# Human and oral bacterial proteins in ancient dental calculus from Eneolithic to Bronze Age steppe individuals

Dental calculus is mineralised dental plaque that forms on teeth during life. It traps oral bacteria, host immune and salivary proteins, and traces of food, and it can preserve them for millennia. Here, calculus was scraped from the teeth of people buried in the Pontic–Caspian and Kazakh steppe between about 4600 and 1700 BC, mainly to look for milk proteins as evidence of dairying. Proteins were identified against both human and microbial sequences.

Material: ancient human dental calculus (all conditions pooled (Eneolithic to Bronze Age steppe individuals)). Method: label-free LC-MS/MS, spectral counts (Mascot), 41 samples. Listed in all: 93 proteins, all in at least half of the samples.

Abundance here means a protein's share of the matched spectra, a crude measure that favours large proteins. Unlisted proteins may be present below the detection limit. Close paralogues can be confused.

1. MPO – Myeloperoxidase from Homo sapiens  6%, seen in 40 of 41
2. ALB – Albumin from Homo sapiens  5.6%
3. SERPINA1 – Alpha-1-antitrypsin from Homo sapiens  3%, seen in 38 of 41
4. gap – Glyceraldehyde-3-phosphate dehydrogenase from Actinomyces israelii  2.6%, seen in 36 of 41
5. SERPINC1 – Antithrombin-III from Homo sapiens  2.3%, seen in 40 of 41
6. LYZ – Lysozyme C from Homo sapiens  1.6%, seen in 39 of 41
7. S100A8 – Protein S100-A8 from Homo sapiens  1.5%, seen in 38 of 41
8. DEFA3 – Neutrophil defensin 3 from Homo sapiens  1.5%, seen in 34 of 41
9. S100A9 – Protein S100-A9 from Homo sapiens  1.5%, seen in 37 of 41
10. eno – Enolase from Actinomyces oris  1.5%, seen in 22 of 41
11. CTSG – Cathepsin G from Homo sapiens  1.4%, seen in 40 of 41
12. A0A1Q8I1Z4 – Sugar ABC transporter ATP-binding protein from Actinomyces oris  1.4%, seen in 23 of 41
13. PIP – Prolactin-inducible protein from Homo sapiens  1.4%, seen in 35 of 41
14. LTF – Lactotransferrin from Homo sapiens  1.4%, seen in 35 of 41
15. C3 – Complement C3 from Homo sapiens  1.2%, seen in 35 of 41
16. groEL – Chaperonin GroEL from Actinomyces oris  1%, seen in 22 of 41
17. A0A1Q8VRB9 – ATP synthase subunit alpha from Actinomyces oris  0.99%, seen in 39 of 41
18. SERPINA3 – Alpha-1-antichymotrypsin from Homo sapiens  0.95%, seen in 37 of 41
19. glgC – Glucose-1-phosphate adenylyltransferase from Actinomyces oris  0.69%, seen in 22 of 41
20. A0A109W9P1 – Elongation factor Tu from Actinomyces oris  0.69%, seen in 22 of 41
21. A0A1Q8WD58 – Small ribosomal subunit protein bS1 from Actinomyces oris  0.61%, seen in 22 of 41
22. OHJ16_02525 – 6-phosphofructokinase from Actinomyces israelii  0.57%, seen in 31 of 41
23. A0A854EDA6 – L-lactate dehydrogenase from Actinomyces naeslundii  0.55%, seen in 21 of 41
24. pgk – Phosphoglycerate kinase from Actinomyces viscosus  0.55%, seen in 22 of 41
25. A0A1Q8WPJ7 – Chaperone protein ClpB from Actinomyces oris  0.52%, seen in 23 of 41
26. ptsI – Phosphoenolpyruvate-protein phosphotransferase from Actinomyces viscosus  0.51%, seen in 21 of 41
27. PRTN3 – Myeloblastin from Homo sapiens  0.5%, seen in 31 of 41
28. ELANE – Neutrophil elastase from Homo sapiens  0.49%, seen in 36 of 41
29. ppdK – Pyruvate, phosphate dikinase from Actinomyces viscosus  0.48%, seen in 21 of 41
30. RETN – Resistin from Homo sapiens  0.48%, seen in 34 of 41
31. A0A1Q8V6G3 – Chaperone protein DnaK from Actinomyces oris  0.48%, seen in 22 of 41
32. PGLYRP1 – Peptidoglycan recognition protein 1 from Homo sapiens  0.46%, seen in 34 of 41
33. frdA_2 – succinate dehydrogenase from Actinomyces viscosus  0.45%, seen in 22 of 41
34. A0AAW8LF91 – Fructose-bisphosphate aldolase from Actinomyces oris  0.45%, seen in 22 of 41
35. tuf – Elongation factor Tu from Arachnia propionica  0.44%, seen in 29 of 41
36. A0A1Q8HZM8 – ATP synthase subunit beta from Actinomyces oris  0.43%, seen in 22 of 41
37. BPI – Bactericidal permeability-increasing protein from Homo sapiens  0.42%, seen in 32 of 41
38. pgm – Phosphoglucomutase (Alpha-D-glucose-1,6-bisphosphate-dependent) from Actinomyces oris  0.41%, seen in 22 of 41
39. BKH29_07015 – Ornithine carbamoyltransferase from Actinomyces oris  0.41%, seen in 21 of 41
40. A0A1Q8VEB9 – CRP-like cAMP-activated global transcriptional regulator from Actinomyces oris  0.41%, seen in 22 of 41
41. pckG – Phosphoenolpyruvate carboxykinase from Actinomyces oris  0.4%, seen in 22 of 41
42. SLPI – Antileukoproteinase from Homo sapiens  0.4%, seen in 32 of 41
43. A0A1Q8HSY9 – DNA-directed RNA polymerase subunit beta' from Actinomyces oris  0.39%, seen in 23 of 41
44. mdh – Malate dehydrogenase from Actinomyces oris  0.38%, seen in 22 of 41
45. A0A854D3Q1 – DNA-directed RNA polymerase subunit beta from Actinomyces naeslundii  0.38%, seen in 22 of 41
46. atpD – ATP synthase subunit beta from Lautropia dentalis  0.38%, seen in 32 of 41
47. COL1A2 – Collagen alpha-2(I) chain from Homo sapiens  0.38%, seen in 22 of 41
48. RNASE3 – Eosinophil cationic protein from Homo sapiens  0.38%, seen in 31 of 41
49. rpoA – DNA-directed RNA polymerase subunit alpha from Actinomyces israelii  0.36%, seen in 22 of 41
50. SERPINB1 – Leukocyte elastase inhibitor from Homo sapiens  0.36%, seen in 23 of 41
51. ZG16B – Pancreatic adenocarcinoma up-regulated factor from Homo sapiens  0.36%, seen in 25 of 41
52. tufA1 – Elongation factor Tu from Neisseria meningitidis  0.35%, seen in 26 of 41
53. pyk – Pyruvate kinase from Actinomyces israelii  0.35%, seen in 21 of 41
54. gpmA – 2,3-bisphosphoglycerate-dependent phosphoglycerate mutase from Actinomyces israelii  0.33%, seen in 24 of 41
55. A0A1Q8VIB1 – Polyribonucleotide nucleotidyltransferase from Actinomyces oris  0.31%, seen in 21 of 41
56. OHJ16_03685 – formate C-acetyltransferase from Actinomyces israelii  0.31%, seen in 22 of 41
57. A0A0X8K0N9 – Small ribosomal subunit protein uS7 from Actinomyces oris  0.27%, seen in 22 of 41
58. A0A1Q8VRM5 – Elongation factor G from Actinomyces oris  0.27%, seen in 22 of 41
59. A0A854D5K7 – 2,3-bisphosphoglycerate-dependent phosphoglycerate mutase from Actinomyces naeslundii  0.27%, seen in 22 of 41
60. pfp – Pyrophosphate--fructose 6-phosphate 1-phosphotransferase from Actinomyces oris  0.26%, seen in 22 of 41
61. atpD – ATP synthase subunit beta from Streptococcus mutans  0.26%, seen in 28 of 41
62. A0AA47FJ45 – Small ribosomal subunit protein uS2 from Actinomyces naeslundii  0.25%, seen in 22 of 41
63. SERPINB3 – Serpin B3 from Homo sapiens  0.24%, seen in 22 of 41
64. IGHA1 – Immunoglobulin heavy constant alpha 1 from Homo sapiens  0.24%, seen in 22 of 41
65. LCN1 – Lipocalin-1 from Homo sapiens  0.23%, seen in 28 of 41
66. DMBT1 – Scavenger receptor cysteine-rich domain-containing protein DMBT1 from Homo sapiens  0.23%, seen in 21 of 41
67. AMY1A – Alpha-amylase 1A from Homo sapiens  0.23%, seen in 21 of 41
68. fumC – Fumarate hydratase class II from Arachnia propionica  0.23%, seen in 26 of 41
69. TKT – Transketolase from Homo sapiens  0.23%, seen in 29 of 41
70. A0A1Q8V5F6 – Small ribosomal subunit protein uS3 from Actinomyces oris  0.22%, seen in 22 of 41
71. AZGP1 – Zinc-alpha-2-glycoprotein from Homo sapiens  0.22%, seen in 21 of 41
72. A0A0X8K0N4 – Large ribosomal subunit protein uL22 from Actinomyces oris  0.21%, seen in 21 of 41
73. BKH15_11685 – 3D-(3,5/4)-trihydroxycyclohexane-1,2-dione acylhydrolase (Decyclizing) from Actinomyces oris  0.21%, seen in 21 of 41
74. MMP9 – Matrix metalloproteinase-9 from Homo sapiens  0.2%, seen in 25 of 41
75. AZU1 – Azurocidin from Homo sapiens  0.2%, seen in 26 of 41
76. BKH28_01430 – Glycosyl transferase family 1 from Actinomyces oris  0.2%, seen in 22 of 41
77. SERPING1 – Plasma protease C1 inhibitor from Homo sapiens  0.2%, seen in 28 of 41
78. groL – Chaperonin GroEL from Actinomyces israelii  0.2%, seen in 21 of 41
79. A0A1Q8VKP2 – Phage shock protein A from Actinomyces oris  0.18%, seen in 21 of 41
80. A0A1Q8VI73 – Cell wall synthesis protein Wag31 from Actinomyces oris  0.18%, seen in 22 of 41
81. OHJ16_06930 – PTS sugar transporter subunit IIB from Actinomyces israelii  0.17%, seen in 22 of 41
82. dnaK – Chaperone protein DnaK from Arachnia propionica  0.16%, seen in 21 of 41
83. A0A1Q8XI46 – DEAD/DEAH box helicase from Actinomyces oris  0.16%, seen in 21 of 41
84. pgi – Glucose-6-phosphate isomerase from Actinomyces israelii  0.15%, seen in 22 of 41
85. A0A0X8K062 – HU family DNA-binding protein from Actinomyces oris  0.15%, seen in 22 of 41
86. rplA – Large ribosomal subunit protein uL1 from Actinomyces israelii  0.15%, seen in 21 of 41
87. A0A0X8K0N8 – Small ribosomal subunit protein uS10 from Actinomyces oris  0.13%, seen in 21 of 41
88. OHJ16_04455 – Zinc-binding dehydrogenase from Actinomyces israelii  0.13%, seen in 22 of 41
89. OHJ16_12620 – ATP-dependent Clp protease ATP-binding subunit from Actinomyces israelii  0.12%, seen in 22 of 41
90. A0A1Q8W6Q6 – Ribosome hibernation promoting factor from Actinomyces oris  0.11%, seen in 22 of 41
91. A0A448PKR3 – Transcription termination factor Rho from Actinomyces viscosus  0.11%, seen in 21 of 41
92. A0A1Q8W0Z6 – Energy-dependent translational throttle protein EttA from Actinomyces oris  0.11%, seen in 21 of 41
93. A0A1Q8V623 – 2,3,4,5-tetrahydropyridine-2,6-dicarboxylate N-succinyltransferase from Actinomyces oris  0.086%, seen in 21 of 41

Prominent host proteins include neutrophil defence components such as myeloperoxidase, neutrophil defensin 3, cathepsin G, neutrophil elastase, myeloblastin and S100-A8/A9, which points to gum inflammation. Salivary and antimicrobial proteins (lysozyme, lactotransferrin, prolactin-inducible protein) and plasma proteins such as albumin and alpha-1-antitrypsin are also prominent. Much of the bacterial signal comes from abundant metabolic enzymes and chaperones, including enolase, glyceraldehyde-3-phosphate dehydrogenase and GroEL, which fits a community rich in Actinomyces and related oral genera. Values are each protein's share of spectral counts among the proteins sampled, not absolute amounts.